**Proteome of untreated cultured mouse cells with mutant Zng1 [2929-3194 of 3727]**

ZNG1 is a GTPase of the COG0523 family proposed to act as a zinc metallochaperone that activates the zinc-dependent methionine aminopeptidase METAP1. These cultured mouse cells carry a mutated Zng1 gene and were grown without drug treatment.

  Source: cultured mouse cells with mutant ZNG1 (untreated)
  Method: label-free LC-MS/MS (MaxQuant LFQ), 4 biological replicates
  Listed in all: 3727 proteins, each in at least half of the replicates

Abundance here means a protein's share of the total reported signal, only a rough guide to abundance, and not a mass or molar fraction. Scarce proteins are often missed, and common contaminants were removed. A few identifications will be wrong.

Spag5 (Sperm-associated antigen 5): 33 ppm; Eipr1 (EARP and GARP complex-interacting protein 1): 33 ppm; Htra2 (Serine protease HTRA2, mitochondrial): 33 ppm; Dnaja4 (DnaJ homolog subfamily A member 4): 32 ppm; Pisd (Phosphatidylserine decarboxylase proenzyme, mitochondrial): 32 ppm; Otud4 (OTU domain-containing protein 4): 32 ppm; Clpb (Mitochondrial disaggregase): 32 ppm; Exoc3 (Exocyst complex component 3): 32 ppm; Qtrt2 (Queuine tRNA-ribosyltransferase accessory subunit 2): 32 ppm; Fgd3 (FYVE, RhoGEF and PH domain-containing protein 3): 32 ppm; Prkrip1 (PRKR-interacting protein 1): 32 ppm; Mrpl4 (Large ribosomal subunit protein uL4m): 32 ppm; Synrg (Synergin gamma): 32 ppm; Rdh10 (Retinol dehydrogenase 10): 32 ppm; Cdc123 (Translation initiation factor eIF2 assembly protein): 32 ppm; Atp6ap2 (Renin receptor): 32 ppm; Mccc1 (Methylcrotonoyl-CoA carboxylase subunit alpha, mitochondrial): 32 ppm; Psme3ip1 (PSME3-interacting protein): 32 ppm; Hnrnpdl (Heterogeneous nuclear ribonucleoprotein D-like): 32 ppm.
Zfr (Zinc finger RNA-binding protein): 32 ppm; Eif1ad (Probable RNA-binding protein EIF1AD): 32 ppm; Q6PIU9 (Uncharacterized protein FLJ45252 homolog): 32 ppm; Elmo2 (Engulfment and cell motility protein 2): 32 ppm; Cdk5 (Cyclin-dependent kinase 5): 32 ppm; Zwilch (Protein zwilch homolog): 32 ppm; H2ax/H2ac21 (Histone H2AX): 32 ppm; Mrpl17 (Large ribosomal subunit protein bL17m): 32 ppm; Flot2 (Flotillin-2): 32 ppm; Gdpd1 (Lysophospholipase D GDPD1): 32 ppm; Sarg (Specifically androgen-regulated gene protein): 32 ppm; Nom1 (Nucleolar MIF4G domain-containing protein 1): 32 ppm; Dnajb4 (DnaJ homolog subfamily B member 4): 32 ppm; Dvl2 (Segment polarity protein dishevelled homolog DVL-2): 32 ppm; Kti12 (Protein KTI12 homolog): 32 ppm; Slc4a7 (Sodium bicarbonate cotransporter 3): 32 ppm; Polr2i (DNA-directed RNA polymerase II subunit RPB9): 32 ppm; Git1 (ARF GTPase-activating protein GIT1): 31 ppm; Hnrnph3 (Heterogeneous nuclear ribonucleoprotein H3): 31 ppm.
Dhx16 (Pre-mRNA-splicing factor ATP-dependent RNA helicase DHX16): 31 ppm; Rps19bp1 (Active regulator of SIRT1): 31 ppm; Lemd3 (Inner nuclear membrane protein Man1): 31 ppm; Tma16 (Translation machinery-associated protein 16): 31 ppm; Cotl1 (Coactosin-like protein): 31 ppm; Ppp2r5e (Serine/threonine-protein phosphatase 2A 56 kDa regulatory subunit epsilon isoform): 31 ppm; Tmprss4 (Transmembrane protease serine 4): 31 ppm; Rnaseh2b (Ribonuclease H2 subunit B): 31 ppm; Cdc23 (Cell division cycle protein 23 homolog): 31 ppm; Itga6 (Integrin alpha-6): 31 ppm; Rsl24d1 (Probable ribosome biogenesis protein RLP24): 31 ppm; Pus10 (tRNA pseudouridine synthase Pus10): 31 ppm; Cdk9 (Cyclin-dependent kinase 9): 31 ppm; Rpl7l1 (Large ribosomal subunit protein uL30-like 1): 31 ppm; Dock5 (Dedicator of cytokinesis protein 5): 31 ppm; Tmem120a (Transmembrane protein 120A): 31 ppm; Hmgn5 (High mobility group nucleosome-binding domain-containing protein 5): 31 ppm; Ppp3cb (Serine/threonine-protein phosphatase 2B catalytic subunit beta isoform): 31 ppm; Poglut1 (Protein O-glucosyltransferase 1): 31 ppm.
Washc5 (WASH complex subunit 5): 31 ppm; Skt (Sickle tail protein): 31 ppm; Trrap (Transformation/transcription domain-associated protein): 31 ppm; Ndufb5 (NADH dehydrogenase [ubiquinone] 1 beta subcomplex subunit 5, mitochondrial): 31 ppm; Fkbp5 (Peptidyl-prolyl cis-trans isomerase FKBP5): 31 ppm; Tcf25 (Ribosome quality control complex subunit TCF25): 31 ppm; Rragc (Ras-related GTP-binding protein C): 31 ppm; Mipep (Mitochondrial intermediate peptidase): 31 ppm; Ints11 (Integrator complex subunit 11): 31 ppm; Ado (2-aminoethanethiol dioxygenase): 31 ppm; Wdr11 (WD repeat-containing protein 11): 31 ppm; Ints4 (Integrator complex subunit 4): 31 ppm; Commd1 (COMM domain-containing protein 1): 31 ppm; Glyr1 (Cytokine-like nuclear factor N-PAC): 31 ppm; Herc4 (Probable E3 ubiquitin-protein ligase HERC4): 31 ppm; Sel1l (Protein sel-1 homolog 1): 31 ppm; Utp14a (U3 small nucleolar RNA-associated protein 14 homolog A): 31 ppm; Dr1 (Protein Dr1): 30 ppm; Knop1 (Lysine-rich nucleolar protein 1): 30 ppm.
Krt20 (Keratin, type I cytoskeletal 20): 30 ppm; Mrpl47 (Large ribosomal subunit protein uL29m): 30 ppm; Tapt1 (Transmembrane anterior posterior transformation protein 1): 30 ppm; Srek1 (Splicing regulatory glutamine/lysine-rich protein 1): 30 ppm; Zc3h11a (Zinc finger CCCH domain-containing protein 11A): 30 ppm; Afg3l1 (Mitochondrial inner membrane m-AAA protease component AFG3L1): 30 ppm; Pnpo (Pyridoxine-5'-phosphate oxidase): 30 ppm; Ascc3 (Activating signal cointegrator 1 complex subunit 3): 30 ppm; Nup210 (Nuclear pore membrane glycoprotein 210): 30 ppm; Q3TQI7 (Splicing factor C9orf78 homolog): 30 ppm; Syngr1 (Synaptogyrin-1): 30 ppm; Smg9 (Nonsense-mediated mRNA decay factor SMG9): 30 ppm; Ppif (Peptidyl-prolyl cis-trans isomerase F, mitochondrial): 30 ppm; Mrpl58 (Large ribosomal subunit protein mL62): 30 ppm; Chrac1 (Chromatin accessibility complex protein 1): 30 ppm; Apool (MICOS complex subunit Mic27): 30 ppm; Ddx51 (ATP-dependent RNA helicase DDX51): 30 ppm; Chd8 (Chromodomain-helicase-DNA-binding protein 8): 30 ppm; Esrp2 (Epithelial splicing regulatory protein 2): 30 ppm.
Mrpl48 (Large ribosomal subunit protein mL48): 30 ppm; Polr2e (DNA-directed RNA polymerases I, II, and III subunit RPABC1): 30 ppm; Fam136a (Protein FAM136A): 30 ppm; Cpne2 (Copine-2): 30 ppm; Erc1 (ELKS/Rab6-interacting/CAST family member 1): 30 ppm; Epb41l5 (Band 4.1-like protein 5): 30 ppm; Eml4 (Echinoderm microtubule-associated protein-like 4): 30 ppm; Riok2 (Serine/threonine-protein kinase RIO2): 30 ppm; Ints1 (Integrator complex subunit 1): 30 ppm; Haus7 (HAUS augmin-like complex subunit 7): 30 ppm; Map4k4 (Mitogen-activated protein kinase kinase kinase kinase 4): 30 ppm; Gna13 (Guanine nucleotide-binding protein subunit alpha-13): 30 ppm; Golgb1 (Golgin B1): 30 ppm; Lamb3 (Laminin subunit beta-3): 29 ppm; Nek9 (Serine/threonine-protein kinase Nek9): 29 ppm; Slc27a2 (Long-chain fatty acid transport protein 2): 29 ppm; Rnf20 (E3 ubiquitin-protein ligase BRE1A): 29 ppm; Mcat (Malonyl-CoA-acyl carrier protein transacylase, mitochondrial): 29 ppm; Znf830 (Zinc finger protein 830): 29 ppm.
Med6 (Mediator of RNA polymerase II transcription subunit 6): 29 ppm; Pld3 (5'-3' exonuclease PLD3): 29 ppm; Guk1 (Guanylate kinase): 29 ppm; Sqle (Squalene monooxygenase): 29 ppm; Trio (Triple functional domain protein): 29 ppm; Armc8 (Armadillo repeat-containing protein 8): 29 ppm; Plscr3 (Phospholipid scramblase 3): 29 ppm; Lage3 (EKC/KEOPS complex subunit Lage3): 29 ppm; Rbm19 (Probable RNA-binding protein 19): 29 ppm; Dcaf8 (DDB1- and CUL4-associated factor 8): 29 ppm; Exoc5 (Exocyst complex component 5): 29 ppm; Emc6 (ER membrane protein complex subunit 6): 29 ppm; Appbp2 (Amyloid protein-binding protein 2): 29 ppm; Vwa5a (von Willebrand factor A domain-containing protein 5A): 29 ppm; Stim1 (Stromal interaction molecule 1): 29 ppm; Sde2 (Splicing regulator SDE2): 29 ppm; Ifi35 (Interferon-induced 35 kDa protein homolog): 29 ppm; Rbm12b2/Rbm12b1 (RNA-binding protein 12B-B): 29 ppm; Fam83h (Protein FAM83H): 29 ppm.
Atg5 (Autophagy protein 5): 29 ppm; Gga2 (ADP-ribosylation factor-binding protein GGA2): 29 ppm; Ipo8 (Importin-8): 29 ppm; Fntb (Protein farnesyltransferase subunit beta): 29 ppm; Farp1 (FERM, ARHGEF and pleckstrin domain-containing protein 1): 29 ppm; Znfx1 (NFX1-type zinc finger-containing protein 1): 29 ppm; Slc30a7 (Zinc transporter 7): 29 ppm; Tmem209 (Transmembrane protein 209): 29 ppm; Endod1 (Endonuclease domain-containing 1 protein): 29 ppm; Pik3r4 (Phosphoinositide 3-kinase regulatory subunit 4): 29 ppm; Cggbp1 (CGG triplet repeat-binding protein 1): 29 ppm; Tex264 (Testis-expressed protein 264 homolog): 29 ppm; Grk2 (Beta-adrenergic receptor kinase 1): 29 ppm; Acsf2 (Medium-chain acyl-CoA ligase ACSF2, mitochondrial): 28 ppm; Arl6ip5 (PRA1 family protein 3): 28 ppm; Llgl1 (Lethal(2) giant larvae protein homolog 1): 28 ppm; Ecd (Protein ecdysoneless homolog): 28 ppm; Pak4 (Serine/threonine-protein kinase PAK 4): 28 ppm; Patj (InaD-like protein): 28 ppm.
Klhdc4 (Kelch domain-containing protein 4): 28 ppm; Galnt2 (Polypeptide N-acetylgalactosaminyltransferase 2): 28 ppm; Mid1ip1 (Mid1-interacting protein 1): 28 ppm; Smg8 (Nonsense-mediated mRNA decay factor SMG8): 28 ppm; Sec14l2 (SEC14-like protein 2): 28 ppm; Sik3 (Serine/threonine-protein kinase SIK3): 28 ppm; Cdk5rap3 (CDK5 regulatory subunit-associated protein 3): 28 ppm; Npc1 (NPC intracellular cholesterol transporter 1): 28 ppm; Ptpn12 (Tyrosine-protein phosphatase non-receptor type 12): 28 ppm; Commd5 (COMM domain-containing protein 5): 28 ppm; Trmt5 (tRNA (guanine(37)-N(1))-methyltransferase): 28 ppm; Prmt7 (Protein arginine N-methyltransferase 7): 28 ppm; Polr1g (DNA-directed RNA polymerase I subunit RPA34): 28 ppm; Bms1 (BMS1 homolog, ribosome assembly protein (Yeast)): 28 ppm; Ap1s1 (AP-1 complex subunit sigma-1A): 28 ppm; Rif1 (Telomere-associated protein RIF1): 28 ppm; Bicd2 (Protein bicaudal D homolog 2): 28 ppm; Polr1b (DNA-directed RNA polymerase I subunit RPA2): 28 ppm; Arpc1a (Actin-related protein 2/3 complex subunit 1A): 28 ppm.
Rab3gap2 (Rab3 GTPase-activating protein non-catalytic subunit): 28 ppm; Dnph1 (5-hydroxymethyl-dUMP N-hydrolase): 28 ppm; Riok1 (Serine/threonine-protein kinase RIO1): 28 ppm; Cbr4 (3-oxoacyl-[acyl-carrier-protein] reductase): 28 ppm; Brcc3 (Lys-63-specific deubiquitinase BRCC36): 28 ppm; Adat3 (Probable inactive tRNA-specific adenosine deaminase-like protein 3): 28 ppm; Kcmf1 (E3 ubiquitin-protein ligase KCMF1): 28 ppm; Ldlrap1 (Low density lipoprotein receptor adapter protein 1): 28 ppm; Enpp4 (Bis(5'-adenosyl)-triphosphatase enpp4): 28 ppm; Cdk12 (Cyclin-dependent kinase 12): 28 ppm; Pxk (PX domain-containing protein kinase-like protein): 28 ppm; Wdr73 (Integrator complex assembly factor WDR73): 28 ppm; Aak1 (AP2-associated protein kinase 1): 28 ppm; Mpst (3-mercaptopyruvate sulfurtransferase): 28 ppm; Stag2 (Cohesin subunit SA-2): 28 ppm; Ep300 (Histone acetyltransferase p300): 28 ppm; Hmmr (Hyaluronan mediated motility receptor): 28 ppm; Myo1b (Unconventional myosin-Ib): 28 ppm; Osgep (tRNA N6-adenosine threonylcarbamoyltransferase): 27 ppm.
Actr5 (Actin-related protein 5): 27 ppm; Rflnb (Refilin-B): 27 ppm; Ccdc137 (Coiled-coil domain-containing protein 137): 27 ppm; Ctu2 (Cytoplasmic tRNA 2-thiolation protein 2): 27 ppm; Nudt16l1 (Tudor-interacting repair regulator protein): 27 ppm; P4ha1 (Prolyl 4-hydroxylase subunit alpha-1): 27 ppm; Agpat5 (1-acyl-sn-glycerol-3-phosphate acyltransferase epsilon): 27 ppm; Aurkb (Aurora kinase B): 27 ppm; Sdf4 (45 kDa calcium-binding protein): 27 ppm; Copg2 (Coatomer subunit gamma-2): 27 ppm; Arl6 (ADP-ribosylation factor-like protein 6): 27 ppm; Rpp25l (Ribonuclease P protein subunit p25-like protein): 27 ppm; Wasf2 (Actin-binding protein WASF2): 27 ppm; Dhrs7 (Dehydrogenase/reductase SDR family member 7): 27 ppm; Vps51 (Vacuolar protein sorting-associated protein 51 homolog): 27 ppm; Araf (Serine/threonine-protein kinase A-Raf): 27 ppm; Xrn1 (5'-3' exoribonuclease 1): 27 ppm; Htatsf1 (17S U2 SnRNP complex component HTATSF1): 27 ppm; Sh2d4a (SH2 domain-containing protein 4A): 27 ppm.
Naa35 (N-alpha-acetyltransferase 35, NatC auxiliary subunit): 27 ppm; Agfg2 (Arf-GAP domain and FG repeat-containing protein 2): 27 ppm; Med15 (Mediator of RNA polymerase II transcription subunit 15): 27 ppm; Nelfa (Negative elongation factor A): 27 ppm; Fbxo2 (F-box only protein 2): 27 ppm; Cask (Peripheral plasma membrane protein CASK): 27 ppm; Rexo4 (RNA exonuclease 4): 27 ppm; Mepce (7SK snRNA methylphosphate capping enzyme): 27 ppm; Hddc2 (5'-deoxynucleotidase HDDC2): 27 ppm; Acap2 (Arf-GAP with coiled-coil, ANK repeat and PH domain-containing protein 2): 27 ppm; Ndufc2 (NADH dehydrogenase [ubiquinone] 1 subunit C2): 27 ppm; Yif1b (Protein YIF1B): 27 ppm; Cttnbp2nl (CTTNBP2 N-terminal-like protein): 27 ppm; Gcdh (Glutaryl-CoA dehydrogenase, mitochondrial): 27 ppm; Pals1 (Protein PALS1): 27 ppm; Uckl1 (Uridine-cytidine kinase-like 1): 27 ppm; Ikbkg (NF-kappa-B essential modulator): 27 ppm; Ncapd3 (Condensin-2 complex subunit D3): 27 ppm; Zc3hc1 (Zinc finger C3HC-type protein 1): 27 ppm.
Eif2s3y (Eukaryotic translation initiation factor 2 subunit 3, Y-linked): 27 ppm; Hars2 (Histidine--tRNA ligase, mitochondrial): 27 ppm; Ankrd44 (Serine/threonine-protein phosphatase 6 regulatory ankyrin repeat subunit B): 27 ppm; Anapc4 (Anaphase-promoting complex subunit 4): 27 ppm; Arhgap17 (Rho GTPase-activating protein 17): 27 ppm; Lnpep (Leucyl-cystinyl aminopeptidase): 27 ppm; Topbp1 (DNA topoisomerase 2-binding protein 1): 27 ppm; Prc1 (Protein regulator of cytokinesis 1): 27 ppm; Kif3a (Kinesin-like protein KIF3A): 27 ppm; Dcaf13 (DDB1- and CUL4-associated factor 13): 27 ppm; Prune1 (Exopolyphosphatase PRUNE1): 27 ppm; Ech1 (Delta(3,5)-Delta(2,4)-dienoyl-CoA isomerase, mitochondrial): 27 ppm; Snap29 (Synaptosomal-associated protein 29): 27 ppm; Naa30 (N-alpha-acetyltransferase 30): 27 ppm; Alcam (CD166 antigen): 27 ppm; Trim56 (E3 ubiquitin-protein ligase TRIM56): 26 ppm; Ctdp1 (RNA polymerase II subunit A C-terminal domain phosphatase): 26 ppm; Ctps2 (CTP synthase 2): 26 ppm; Nipsnap2 (Protein NipSnap homolog 2): 26 ppm.
Smad3 (Mothers against decapentaplegic homolog 3): 26 ppm; Elp5 (Elongator complex protein 5): 26 ppm; Commd10 (COMM domain-containing protein 10): 26 ppm; Nudt2 (Bis(5'-nucleosyl)-tetraphosphatase [asymmetrical]): 26 ppm; Cdc16 (Cell division cycle protein 16 homolog): 26 ppm; Q91Z58 (Uncharacterized protein C6orf132 homolog): 26 ppm; Erap1 (Endoplasmic reticulum aminopeptidase 1): 26 ppm; Slco4a1 (Solute carrier organic anion transporter family member 4A1): 26 ppm; Mta1 (Metastasis-associated protein MTA1): 26 ppm; St3gal1 (CMP-N-acetylneuraminate-beta-galactosamide-alpha-2,3-sialyltransferase 1): 26 ppm; Ubr2 (E3 ubiquitin-protein ligase UBR2): 26 ppm; Proser2 (Proline and serine-rich protein 2): 26 ppm; Gale (UDP-glucose 4-epimerase): 26 ppm; Phf3 (PHD finger protein 3): 26 ppm; Irf2bp1 (Interferon regulatory factor 2-binding protein 1): 26 ppm; Polr2l (DNA-directed RNA polymerases I, II, and III subunit RPABC5): 26 ppm; Washc1 (WASH complex subunit 1): 26 ppm; Mettl13 (eEF1A lysine and N-terminal methyltransferase): 26 ppm; Gnl3l (Guanine nucleotide-binding protein-like 3-like protein): 26 ppm.